Rattus norvegicus Mpst, 3-mercaptopyruvate sulfurtransferase

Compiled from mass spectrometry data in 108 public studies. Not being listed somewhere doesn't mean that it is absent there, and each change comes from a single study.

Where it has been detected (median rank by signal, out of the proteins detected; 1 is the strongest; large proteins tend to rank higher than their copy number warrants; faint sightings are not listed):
kidney tubules: no. 100 of 5900 (1 study)
glomerulus: no. 210 of 6200 (1 study)
kidney: no. 230 of 4000 (6 studies, 160 to 310)
right atrium: no. 290 of 5700 (1 study)
left atrium: no. 300 of 5600 (1 study)
left ventricle: no. 310 of 5400 (1 study)
right ventricle: no. 320 of 3200 (2 studies, 310 to 330)
liver: no. 320 of 3000 (14 studies, middle half 260 to 390)
plantaris muscle: no. 210 of 1100 (1 study)
submandibular gland: no. 480 of 4700 (1 study)
heart ventricle: no. 370 of 2100 (1 study)
blood: no. 300 of 1400 (1 study)
heart left ventricle: no. 460 of 3300 (5 studies, 160 to 720)
primary hepatocytes: no. 380 of 2200 (1 study)
heart: no. 380 of 2100 (14 studies, middle half 330 to 650)
skeletal muscle: no. 430 of 2600 (2 studies, 250 to 600)
muscle: no. 330 of 1400 (1 study)
tibialis anterior muscle: no. 240 of 640 (1 study)
cerebrospinal fluid: no. 310 of 990 (1 study)
atrial cardiomyocytes: no. 670 of 4400 (1 study)
cortical neurons: no. 590 of 3300 (2 studies, 580 to 600)
cochlea: no. 480 of 2000 (1 study)
gastrocnemius muscle: no. 250 of 400 (1 study)
spleen: no. 650 of 2600 (1 study)
spinal cord: no. 960 of 5500 (4 studies, 320 to 2700)
colon: no. 560 of 1800 (1 study)
RCS cells: no. 790 of 3400 (1 study)
ovary: no. 670 of 2400 (1 study)
NR8383 cells: no. 840 of 3700 (2 studies, 700 to 980)
cerebellum molecular layer: no. 990 of 5100 (1 study)
lung: no. 1000 of 5100 (3 studies, 630 to 1000)
C6 cells: no. 460 of 1100 (2 studies)
cerebellar white matter: no. 1000 of 4900 (1 study)
Sertoli cells: no. 970 of 4400 (1 study)
NR8383 macrophages: no. 540 of 1300 (1 study)
INS-1E cells: no. 1200 of 6300 (2 studies, 1200 to 1300)
ependymal cells: no. 560 of 1100 (1 study)
prostate: no. 1000 of 3900 (1 study)
INS-1 cells: no. 1200 of 5000 (1 study)
trigeminal ganglion: no. 1200 of 4800 (1 study)
cardiomyocytes: no. 1100 of 3500 (4 studies, 680 to 2100)
brain: no. 1100 of 3200 (9 studies, middle half 930 to 1200)
hippocampus: no. 1300 of 4200 (10 studies, middle half 1200 to 1600)
neurointermediate lobe of pituitary: no. 1700 of 7400 (2 studies, 1400 to 2100)
frontal cortex: no. 1600 of 5800 (2 studies, 940 to 2200)
visual cortex: no. 910 of 1900 (1 study)
neocortex: no. 1200 of 3300 (1 study)
astrocytes: no. 1000 of 2200 (2 studies, 520 to 1500)
cultured neuronal cells: no. 1700 of 6300 (1 study)
cerebral cortex: no. 1300 of 3900 (1 study)
lateral septum: no. 1400 of 3800 (1 study)
PC12 cells: no. 1200 of 2900 (2 studies, 850 to 1600)
bone marrow mesenchymal stromal cells: no. 1900 of 7300 (1 study)
medial prefrontal cortex: no. 1500 of 4500 (1 study)
urine: no. 1000 of 1900 (1 study)
primitive heart tube: no. 2100 of 7100 (1 study)
cardiac fibroblasts: no. 1300 of 2800 (1 study)
cardiomyocyte-neuron co-culture: no. 1300 of 2500 (1 study)
thymus: no. 1600 of 3800 (1 study)
medial amygdala: no. 1800 of 4500 (1 study)
heart primordium: no. 2300 of 7200 (1 study)
nucleus accumbens: no. 2100 of 5900 (2 studies, 2000 to 2100)
testis: no. 1500 of 3000 (4 studies, 1300 to 2400)
INS-1 832/13 cells: no. 1600 of 3200 (1 study)
oligodendrocyte precursor cells: no. 1700 of 3400 (1 study)
spermatocytes: no. 2400 of 4300 (1 study)
spermatids: no. 2700 of 4200 (1 study)

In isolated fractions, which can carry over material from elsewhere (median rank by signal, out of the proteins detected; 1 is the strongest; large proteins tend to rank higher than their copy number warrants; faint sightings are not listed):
outer renal cortex, depleted of abundant proteins: no. 130 of 1500 (1 study)
juxtamedullary renal cortex, depleted of abundant proteins: no. 150 of 1500 (1 study)
INS-1E cells, membranes: no. 1100 of 9300 (1 study)
INS-1E cells, cytoplasm: no. 1200 of 6800 (1 study)
hippocampus, synaptoneurosomes: no. 1000 of 3800 (1 study)

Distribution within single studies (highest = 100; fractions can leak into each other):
kidney 100, liver 94, skeletal muscle 67, heart 50, down to testis 6
kidney 100, skeletal muscle 31, lung 17, testis 5
kidney 100, liver 78, brain 20, testis 10
tumor cell spheroids 100, microvascular fragment spheroids 88, angiotumoroids 43
fractions of INS-1E cells: cytoplasm 100, membranes 91, whole 79, nucleus 17

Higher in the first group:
3 days of differentiation vs undifferentiated myoblasts, in membrane-enriched fraction of rat L6 myoblast cell line differentiated into myotubes: 1.5x (n=3)
7-day myotubes vs undifferentiated myoblasts, in membrane-enriched fraction of rat L6 myoblast cell line differentiated into myotubes: 1.9x (n=3)

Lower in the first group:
angiotumoroid (tumor cells plus microvascular fragments) vs tumor cell spheroid, in angiotumoroids of primary rat breast tumor cells co-cultured with adipose-derived microvascular fragments in low-attachment culture vs spheroids of primary rat breast tumor cells grown in low-attachment culture: 2.2x (n=4)
angiotumoroid (tumor cells plus microvascular fragments) vs microvascular fragment spheroid, in angiotumoroids of primary rat breast tumor cells co-cultured with adipose-derived microvascular fragments in low-attachment culture vs spheroids of rat adipose-derived microvascular fragments grown in low-attachment culture: 2x (n=4)

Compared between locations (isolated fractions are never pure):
brain vs liver, in Rattus norvegicus: 3.8x lower (n=3)
cardiac fibroblasts vs cardiomyocytes, in Rattus norvegicus: 1.9x lower (n=3)
nucleus vs total lysate, in Rattus norvegicus INS-1E cells: 4.8x lower (n=3)
kidney vs lung, in Rattus norvegicus: 6.3x higher (n=8, technical repeats)
tubules vs glomeruli, after ex vivo perifusion, in Rattus norvegicus: 2.7x higher (n=3)
liver vs brain, in Rattus norvegicus: 6.8x higher (n=8, technical repeats)
lung vs kidney, in Rattus norvegicus: 6.3x lower (n=4)
leg muscle vs kidney, in Rattus norvegicus: 2.9x lower (n=4)
testis vs liver, both fresh frozen, in Rattus norvegicus: 8.4x lower (n=4)
testis vs kidney, in Rattus norvegicus: 18x lower (n=4)
testis vs liver, in Rattus norvegicus: 6x lower (n=3)